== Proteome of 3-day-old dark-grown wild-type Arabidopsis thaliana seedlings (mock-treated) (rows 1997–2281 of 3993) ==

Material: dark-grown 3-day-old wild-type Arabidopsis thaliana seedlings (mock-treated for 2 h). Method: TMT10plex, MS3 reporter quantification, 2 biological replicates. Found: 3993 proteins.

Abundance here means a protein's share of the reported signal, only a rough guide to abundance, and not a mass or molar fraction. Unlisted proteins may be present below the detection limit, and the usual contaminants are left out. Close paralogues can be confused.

- LSM2 (Sm-like protein LSM2); 99 ppm
- GGP3 (Gamma-glutamyl peptidase 3); 99 ppm
- PHS2 (Alpha-glucan phosphorylase 2, cytosolic); 99 ppm
- BCA5 (Beta carbonic anhydrase 5, chloroplastic); 99 ppm
- MT-CYB (Cytochrome b); 99 ppm
- AGM2 (Arabinogalactan O-methyltransferase 2); 98 ppm
- AT3G52990 (Pyruvate kinase family protein); 98 ppm
- AT3G25150 (Nuclear transport factor 2 (NTF2) family protein with RNA binding (RRM-RBD-RNP motifs) domain); 98 ppm
- CSP3 (Cold shock domain-containing protein 3); 98 ppm
- IVD (Isovaleryl-CoA dehydrogenase, mitochondrial); 98 ppm
- UCRY (Cytochrome b-c1 complex subunit 10, mitochondrial); 98 ppm
- At1g27430 (GYF domain-containing protein); 98 ppm
- VTI11 (Vesicle transport v-SNARE 11); 98 ppm
- rps11 (Small ribosomal subunit protein uS11c); 98 ppm
- THF1 (Protein THYLAKOID FORMATION 1, chloroplastic); 98 ppm
- At1g64850 (Calcium-binding EF hand family protein); 98 ppm
- ABCC14 (ABC transporter C family member 14); 98 ppm
- CDC48E (Cell division control protein 48 homolog E); 97 ppm
- HHL1 (Protein HHL1, chloroplastic); 97 ppm
- EMB514 (Protein EMBRYO DEFECTIVE 514); 97 ppm
- RPN2B (26S proteasome non-ATPase regulatory subunit 1 homolog B); 97 ppm
- At5g58090 (Glucan endo-1,3-beta-glucosidase 6); 97 ppm
- PCNA2 (Proliferating cell nuclear antigen 2); 97 ppm
- UKL1 (Uridine/cytidine kinase UKL1, chloroplastic); 97 ppm
- PRL1 (Protein pleiotropic regulatory locus 1); 97 ppm
- NUP93A (Nuclear pore complex protein NUP93A); 97 ppm
- BOU (Mitochondrial carnitine/acylcarnitine carrier-like protein); 97 ppm
- ATPC1 (ATP synthase gamma chain 1, chloroplastic); 97 ppm
- TFCB (Tubulin-folding cofactor B); 97 ppm
- AT1G29850 (double-stranded DNA-binding family protein); 96 ppm
- PDR2 (Probable manganese-transporting ATPase PDR2); 96 ppm
- PAM16L2 (Mitochondrial import inner membrane translocase subunit PAM16 like 2); 96 ppm
- LHCB1.3/LHCB2.1/LHCB2.2/… (Chlorophyll a-b binding protein 1, chloroplastic); 96 ppm
- MOS14 (Transportin MOS14); 96 ppm
- PAP13 (Probable plastid-lipid-associated protein 13, chloroplastic); 96 ppm
- NRAMP4 (Metal transporter Nramp4); 96 ppm
- AXR1 (NEDD8-activating enzyme E1 regulatory subunit AXR1); 96 ppm
- At5g61220 (LYR family of Fe/S cluster biogenesis protein); 96 ppm
- PAE3 (Pectin acetylesterase 3); 96 ppm
- BRN1 (RNA-binding protein BRN1); 96 ppm
- AT3G07720.1 (Galactose oxidase/kelch repeat superfamily protein); 95 ppm
- At1g61690 (phosphoinositide binding); 95 ppm
- TIM44-2 (Mitochondrial import inner membrane translocase subunit TIM44-2); 95 ppm
- At5g47570 (NADH dehydrogenase [ubiquinone] 1 beta subcomplex subunit 8, mitochondrial); 95 ppm
- GB210 (Nuclear pore complex protein GP210); 95 ppm
- HSP17.4A (17.4 kDa class I heat shock protein); 95 ppm
- SYP61 (Syntaxin-61); 95 ppm
- HRD3A (ERAD-associated E3 ubiquitin-protein ligase component HRD3A); 95 ppm
- FTSH11 (ATP-dependent zinc metalloprotease FTSH 11, chloroplastic/mitochondrial); 95 ppm
- TPLATE (Protein TPLATE); 95 ppm
- At2g47970 (NPL4-like protein 2); 95 ppm
- AT1G45688.2 (unknown protein); 95 ppm
- PUX10 (Plant UBX domain-containing protein 10); 95 ppm
- At2g18330 (AAA-type ATPase family protein); 95 ppm
- At4g08520 (Coatomer subunit zeta-3); 94 ppm
- UBC30 (Ubiquitin-conjugating enzyme E2 30); 94 ppm
- ACBP5 (Acyl-CoA-binding domain-containing protein 5); 94 ppm
- JAL11 (Jacalin-related lectin 11); 94 ppm
- RANGAP2 (RAN GTPase-activating protein 2); 94 ppm
- At1g66530 (Arginine--tRNA ligase, cytoplasmic); 94 ppm
- At4g26870 (Aspartate--tRNA ligase 1, cytoplasmic); 94 ppm
- RPL10AA (Large ribosomal subunit protein uL1z); 94 ppm
- At1g07990 (SIT4 phosphatase-associated family protein); 94 ppm
- CSP4 (Cold shock domain-containing protein 4); 94 ppm
- CSU1 (E3 ubiquitin-protein ligase CSU1); 94 ppm
- TUBB9 (Tubulin beta-9 chain); 94 ppm
- AT1G21630 (Calcium-binding EF hand family protein); 94 ppm
- AT5G06110 (DnaJ domain); 93 ppm
- CML14 (Probable calcium-binding protein CML14); 93 ppm
- At1g03900 (Uncharacterized protein At1g03900); 93 ppm
- OVA5 (Lysine--tRNA ligase, chloroplastic/mitochondrial); 93 ppm
- VPS35A (Vacuolar protein sorting-associated protein 35A); 93 ppm
- At5g28740 (Tetratricopeptide repeat (TPR)-like superfamily protein); 93 ppm
- EXO84B (Exocyst complex component EXO84B); 93 ppm
- TTL (Uric acid degradation bifunctional protein TTL); 93 ppm
- PP2A2/PP2A1 (Serine/threonine-protein phosphatase PP2A-2 catalytic subunit); 92 ppm
- AT3G04710 (ankyrin repeat family protein); 92 ppm
- GID8 (Protein GID8 homolog); 92 ppm
- NCBP (Eukaryotic translation initiation factor NCBP); 92 ppm
- AT3G11950.2 (TRAF-like superfamily protein); 92 ppm
- U2A' (U2 small nuclear ribonucleoprotein A'); 92 ppm
- FLA13 (Fasciclin-like arabinogalactan protein 13); 92 ppm
- At3g15710 (Peptidase S24/S26A/S26B/S26C family protein); 92 ppm
- SH3P1 (SH3 domain-containing protein 1); 92 ppm
- At3g15590 (Pentatricopeptide repeat-containing protein At3g15590, mitochondrial); 92 ppm
- KCS5 (3-ketoacyl-CoA synthase 5); 92 ppm
- RPS26C (Small ribosomal subunit protein eS26x); 92 ppm
- ACX1.2 (Putative peroxisomal acyl-coenzyme A oxidase 1.2); 92 ppm
- MCCA (Methylcrotonoyl-CoA carboxylase subunit alpha, mitochondrial); 92 ppm
- At2g31240 (Tetratricopeptide repeat (TPR)-like superfamily protein); 92 ppm
- AT2G32850 (Protein kinase superfamily protein); 92 ppm
- At1g03140 (splicing factor Prp18 family protein); 92 ppm
- At4g27130 (Protein translation factor SUI1 homolog 1); 91 ppm
- At1g64390 (Endoglucanase 6); 91 ppm
- CYTB5-B (Cytochrome b5 isoform B); 91 ppm
- ABCI6 (ABC transporter I family member 6, chloroplastic); 91 ppm
- RH12/RH6 (DEAD-box ATP-dependent RNA helicase 12); 91 ppm
- At1g15810 (S15/NS1, RNA-binding protein); 91 ppm
- At3g20370 (TRAF-like family protein); 91 ppm
- At2g18990 (Thioredoxin domain-containing protein 9 homolog); 91 ppm
- AT4G22285 (Ubiquitin C-terminal hydrolases superfamily protein); 91 ppm
- At2g47780 (REF/SRPP-like protein At2g47780); 91 ppm
- CYCLASE1/CYCLASE3 (Cyclase-like protein 1); 91 ppm
- At1g14210 (Ribonuclease T2 family protein); 91 ppm
- UPF1 (Regulator of nonsense transcripts 1 homolog); 91 ppm
- SNX2A (Sorting nexin 2A); 91 ppm
- AT5G35180 (Protein of unknown function (DUF1336)); 91 ppm
- AT4G29260.1 (HAD superfamily, subfamily IIIB acid phosphatase); 91 ppm
- CYC1-2 (Cytochrome c1 2, heme protein, mitochondrial); 91 ppm
- ERF1-1 (Eukaryotic peptide chain release factor subunit 1-1); 91 ppm
- RPL5A (Large ribosomal subunit protein uL18z); 91 ppm
- ALAAT2 (Alanine aminotransferase 2, mitochondrial); 91 ppm
- STR18 (Thiosulfate sulfurtransferase 18); 91 ppm
- XPO1 (Protein EXPORTIN 1A); 90 ppm
- At5g53070 (Ribosomal protein L9/RNase H1); 90 ppm
- VTC4 (Inositol-phosphate phosphatase); 90 ppm
- AT4G38350.1 (Patched family protein); 90 ppm
- MAG5 (Protein transport protein SEC16A homolog); 90 ppm
- AT5G11720.1 (Glycosyl hydrolases family 31 protein); 90 ppm
- At3g45190 (SIT4 phosphatase-associated family protein); 90 ppm
- AT2G34310 (unknown protein); 90 ppm
- At5g64400 ((thale cress) hypothetical protein); 90 ppm
- At3g18790 (FUNCTIONS IN: molecular_function unknown); 90 ppm
- MORF9 (Multiple organellar RNA editing factor 9, chloroplastic); 90 ppm
- AT2G30695 (FUNCTIONS IN: molecular_function unknown); 90 ppm
- At3g05190 (Branched-chain-amino-acid aminotransferase-like protein 1); 90 ppm
- CWINV1 (Beta-fructofuranosidase, insoluble isoenzyme CWINV1); 89 ppm
- AHA11/AHA4 (ATPase 11, plasma membrane-type); 89 ppm
- HTR2 (Histone H3.1); 89 ppm
- RAB28 (Late embryogenesis abundant protein 31); 89 ppm
- RBL15 (Rhomboid-like protein 15); 89 ppm
- At5g27450 (Mevalonate kinase); 89 ppm
- At5g09880 (Splicing factor, CC1-like); 89 ppm
- SDC (Serine decarboxylase); 89 ppm
- RPS3A (Small ribosomal subunit protein uS3z); 89 ppm
- TOPP1 (Serine/threonine-protein phosphatase PP1 isozyme 1); 89 ppm
- CEL1 (Endoglucanase 8); 89 ppm
- DHQS (3-dehydroquinate synthase, chloroplastic); 89 ppm
- TOM20-4 (Mitochondrial import receptor subunit TOM20-4); 89 ppm
- RCCR (Red chlorophyll catabolite reductase, chloroplastic); 88 ppm
- RABA1C (Ras-related protein RABA1c); 88 ppm
- At5g24710 (Transducin/WD40 repeat-like superfamily protein); 88 ppm
- WEB1 (Protein WEAK CHLOROPLAST MOVEMENT UNDER BLUE LIGHT 1); 88 ppm
- NLP3 (Omega-amidase, chloroplastic); 88 ppm
- At1g21670 (LOCATED IN: cell wall, plant-type cell wall); 88 ppm
- HSP70-5 (Heat shock 70 kDa protein 5); 88 ppm
- At4g12340 (copper ion binding); 88 ppm
- EXLA1 (Expansin-like A1); 88 ppm
- TOC34 (Translocase of chloroplast 34, chloroplastic); 88 ppm
- AT4G30310 (FGGY family of carbohydrate kinase); 88 ppm
- AT4G17140.1 (pleckstrin homology (PH) domain-containing protein); 88 ppm
- CALS9 (Callose synthase 9); 88 ppm
- FER2 (Ferritin-2, chloroplastic); 87 ppm
- At3g58180 (Deoxyhypusine hydroxylase); 87 ppm
- AT3G15480.1 (Protein of unknown function (DUF1218)); 87 ppm
- At5g16400 (Thioredoxin F2, chloroplastic); 87 ppm
- MSBP1 (Membrane steroid-binding protein 1); 87 ppm
- PAP12 (Fe(3+)-Zn(2+) purple acid phosphatase 12); 87 ppm
- CPK1 (Calcium-dependent protein kinase 1); 87 ppm
- AT3G50590.1 (Transducin/WD40 repeat-like superfamily protein); 87 ppm
- At5g65490 (Protein ecdysoneless homolog); 87 ppm
- rps12-A (Small ribosomal subunit protein uS12cz/uS12cy); 87 ppm
- SEC23D (Protein transport protein SEC23 D); 87 ppm
- AOR (NADPH-dependent alkenal/one oxidoreductase, chloroplastic); 87 ppm
- At4g28410 (Tyrosine transaminase family protein); 87 ppm
- PSBS (Photosystem II 22 kDa protein, chloroplastic); 87 ppm
- FLA10 (Fasciclin-like arabinogalactan protein 10); 86 ppm
- PFD3 (Prefoldin subunit 3); 86 ppm
- CUL3A/CUL3B (Cullin-3A); 86 ppm
- GRXC2 (Glutaredoxin-C2); 86 ppm
- AT4G21105 (cytochrome-c oxidases); 86 ppm
- AT1G23170 (Protein of unknown function DUF2359, transmembrane); 86 ppm
- At3g08740 (elongation factor P (EF-P) family protein); 86 ppm
- At3g17430 (Probable sugar phosphate/phosphate translocator At3g17430); 86 ppm
- At4g17830 (Acetylornithine deacetylase); 86 ppm
- At4g28440 (Uncharacterized protein At4g28440); 86 ppm
- RCE1 (NEDD8-conjugating enzyme Ubc12); 86 ppm
- AT5G66200.1 (armadillo repeat only 2); 86 ppm
- At1g42960 (expressed protein localized to the inner membrane of the chloroplast.); 86 ppm
- Y3IP1 (Ycf3-interacting protein 1, chloroplastic); 86 ppm
- TMN12 (Transmembrane 9 superfamily member 12); 85 ppm
- At5g15910 (NAD(P)-binding Rossmann-fold superfamily protein); 85 ppm
- UEV1C (Ubiquitin-conjugating enzyme E2 variant 1C); 85 ppm
- AT1G48860.2 (RNA 3-terminal phosphate cyclase/enolpyruvate transferase, alpha/beta); 85 ppm
- AT3G13990 (Kinase-related protein of unknown function (DUF1296)); 85 ppm
- TOPP2 (Serine/threonine-protein phosphatase PP1 isozyme 2); 85 ppm
- AT3G52500.1 (Eukaryotic aspartyl protease family protein); 85 ppm
- At5g14790 (ARM repeat superfamily protein); 85 ppm
- AT5G45500.2 (RNI-like superfamily protein); 85 ppm
- NAA10 (N-terminal acetyltransferase A complex catalytic subunit NAA10); 85 ppm
- KIN14E (Kinesin-like protein KIN-14E); 85 ppm
- APL3/At2g21590 (Glucose-1-phosphate adenylyltransferase large subunit 3, chloroplastic); 85 ppm
- KCS19 (3-ketoacyl-CoA synthase 19); 85 ppm
- MPC1 (Mitochondrial pyruvate carrier 1); 85 ppm
- At1g21770 (Acyl-CoA N-acyltransferases (NAT) superfamily protein); 85 ppm
- ERDJ2B (DnaJ protein ERDJ2B); 85 ppm
- AT5G61240 (Leucine-rich repeat (LRR) family protein); 85 ppm
- At2g33255 (Haloacid dehalogenase-like hydrolase domain-containing protein At2g33255); 85 ppm
- RALFL22/RALFL33/RALF23 (Protein RALF-like 22); 85 ppm
- RBP47A (Polyadenylate-binding protein RBP47A); 85 ppm
- TIM (Triosephosphate isomerase, chloroplastic); 85 ppm
- At1g79260 (Peroxynitrite isomerase Rv2717c); 84 ppm
- At5g36290 (GDT1-like protein 3); 84 ppm
- MSL9 (Mechanosensitive ion channel protein 9); 84 ppm
- CLB (Calcium-dependent lipid-binding protein); 84 ppm
- CCS (Copper chaperone for superoxide dismutase, chloroplastic/cytosolic); 84 ppm
- SCD2 (Coiled-coil domain-containing protein SCD2); 84 ppm
- RPS6A (Small ribosomal subunit protein eS6z); 84 ppm
- AT2G19680 (Mitochondrial ATP synthase subunit G protein); 84 ppm
- AT3G56130 (biotin/lipoyl attachment domain-containing protein); 84 ppm
- AT5G52580 (RabGAP/TBC domain-containing protein); 84 ppm
- TMN7 (Transmembrane 9 superfamily member 7); 84 ppm
- At5g66090 (unknown protein); 84 ppm
- MDC12.19 (Protein GET4); 83 ppm
- OTC (Ornithine transcarbamylase, chloroplastic); 83 ppm
- At2g37690 (phosphoribosylaminoimidazole carboxylase, putative / AIR carboxylase, putative); 83 ppm
- IMPDH (Inosine-5'-monophosphate dehydrogenase 1); 83 ppm
- At4g36945 (PLC-like phosphodiesterases superfamily protein); 83 ppm
- RS2Z32 (Serine/arginine-rich splicing factor RS2Z32); 83 ppm
- MET1 (Protein MET1, chloroplastic); 83 ppm
- At2g33845 (Nucleic acid-binding, OB-fold-like protein); 83 ppm
- ACLA-3 (ATP-citrate synthase alpha chain protein 3); 83 ppm
- SYNC3 (Asparagine--tRNA ligase, cytoplasmic 3); 83 ppm
- TDX (TPR repeat-containing thioredoxin TDX); 83 ppm
- CHLD (Magnesium-chelatase subunit ChlD, chloroplastic); 83 ppm
- CYP23 (Peptidyl-prolyl cis-trans isomerase CYP23); 83 ppm
- At5g07830 (Heparanase-like protein 1); 82 ppm
- UBP1B (Oligouridylate-binding protein 1B); 82 ppm
- HST (Shikimate O-hydroxycinnamoyltransferase); 82 ppm
- At2g44920 (Thylakoid lumenal 15 kDa protein 1, chloroplastic); 82 ppm
- At2g41950 (unknown protein); 82 ppm
- AT1G36390.2 (Co-chaperone GrpE family protein); 82 ppm
- AT3G11780 (MD-2-related lipid recognition domain-containing protein / ML domain-containing protein); 82 ppm
- AT2G02570 (nucleic acid binding); 82 ppm
- KO (Ent-kaurene oxidase, chloroplastic); 82 ppm
- SEC3A/SEC3B (Exocyst complex component SEC3A); 82 ppm
- AT2G26210 (Ankyrin repeat family protein); 82 ppm
- AT2G16940 (Splicing factor, CC1-like); 82 ppm
- AT1G14620 (decoy); 82 ppm
- AT4G08690 (Sec14p-like phosphatidylinositol transfer family protein); 82 ppm
- PCS1 (Glutathione gamma-glutamylcysteinyltransferase 1); 82 ppm
- GSTU13 (Glutathione S-transferase U13); 82 ppm
- TPL (Protein TOPLESS); 82 ppm
- CBP20 (Nuclear cap-binding protein subunit 2); 82 ppm
- HSP70-8 (Heat shock 70 kDa protein 8); 81 ppm
- FXG1 (Alpha-L-fucosidase 3); 81 ppm
- OVA7 (Serine--tRNA ligase, chloroplastic/mitochondrial); 81 ppm
- BHP (Serine/threonine-protein kinase 12); 81 ppm
- AL7 (PHD finger protein ALFIN-LIKE 7); 81 ppm
- BIO2 (Biotin synthase, mitochondrial); 81 ppm
- SEC15B (Exocyst complex component SEC15B); 81 ppm
- TOC132 (Translocase of chloroplast 132, chloroplastic); 81 ppm
- AT1G15140.1 (FAD/NAD(P)-binding oxidoreductase); 81 ppm
- CSLE1 (Cellulose synthase-like protein E1); 81 ppm
- At5g23575 (Transmembrane CLPTM1 family protein); 81 ppm
- rpl32 (Large ribosomal subunit protein bL32c); 80 ppm
- RLK902 (Probable inactive receptor kinase RLK902); 80 ppm
- EMB2761 (Threonine--tRNA ligase, chloroplastic/mitochondrial 2); 80 ppm
- PRP19A (Pre-mRNA-processing factor 19 homolog 1); 80 ppm
- MRF1 (MA3 DOMAIN-CONTAINING TRANSLATION REGULATORY FACTOR 1); 80 ppm
- FER (Receptor-like protein kinase FERONIA); 80 ppm
- At1g26460 (Pentatricopeptide repeat-containing protein At1g26460, mitochondrial); 80 ppm
- At4g23730 (Galactose mutarotase-like superfamily protein); 80 ppm
- NAA25 (N-terminal acetyltransferase B complex auxiliary subunit NAA25); 80 ppm
- TIF3K1 (Eukaryotic translation initiation factor 3 subunit K); 80 ppm
- LUH (Transcriptional corepressor LEUNIG_HOMOLOG); 80 ppm
- SRK2G (Serine/threonine-protein kinase SRK2G); 79 ppm
- NAGLU (Alpha-N-acetylglucosaminidase); 79 ppm
- HCF101 (Fe-S cluster assembly factor HCF101, chloroplastic); 79 ppm
- rpl14 (Large ribosomal subunit protein uL14c); 79 ppm
- HEN2 (DExH-box ATP-dependent RNA helicase DExH10); 79 ppm
- ORRM2 (Organelle RRM domain-containing protein 2, mitochondrial); 79 ppm
- RPN3B (26S proteasome non-ATPase regulatory subunit 3 homolog B); 79 ppm
- PME17 (Probable pectinesterase/pectinesterase inhibitor 17); 79 ppm
- OST3B (Probable dolichyl-diphosphooligosaccharide--protein glycosyltransferase subunit 3B); 79 ppm
- At5g11900 (Translation initiation factor SUI1 family protein); 79 ppm
- At1g47710 (Serpin-ZX); 79 ppm
- GLB1 (Nitrogen regulatory protein P-II homolog); 79 ppm
- GSH2 (Glutathione synthetase, chloroplastic); 79 ppm
- At3g01520 (Universal stress protein A-like protein); 79 ppm
- CIP7 (COP1-interacting protein 7); 79 ppm
- VPS32.2 (Vacuolar protein sorting-associated protein 32 homolog 2); 78 ppm
- PDX2 (Probable pyridoxal 5'-phosphate synthase subunit PDX2); 78 ppm
- ABH1 (Nuclear cap-binding protein subunit 1); 78 ppm
- At1g48440 (B-cell receptor-associated 31-like); 78 ppm